Homo sapiens Cyclin-dependent kinase 20 (CDK20)

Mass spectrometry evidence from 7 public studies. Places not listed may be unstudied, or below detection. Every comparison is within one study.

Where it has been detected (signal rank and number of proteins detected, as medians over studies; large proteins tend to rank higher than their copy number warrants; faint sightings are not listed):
decidua | no. 830 of 1900 (1 study)
testis | no. 1300 of 2000 (1 study)

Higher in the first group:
day 18 vs day 0 of neuronal induction, 3D culture — human ReNcell neural stem cells differentiated into neurons — 1.6x (n=2)
differentiation for 10 days vs undifferentiated, wild type — human SH-SY5Y neuroblastoma cells — 1.7x (n=3)

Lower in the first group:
adrenocortical tumour vs normal adrenal tissue — adrenal gland tissue from children — 1.7x (n=32)
iPSC 201B7 vs parental dermal fibroblasts — human induced pluripotent stem cells 201B7 vs human dermal fibroblasts HDF1388 in culture — quantified only in Fibroblasts (n=3)

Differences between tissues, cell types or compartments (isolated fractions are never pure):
FOXJ1-positive vs FOXJ1-negative epithelium — laser-microdissected epithelial cells from human fallopian tube lesions and high-grade serous carcinoma — 1.7x higher (n=25)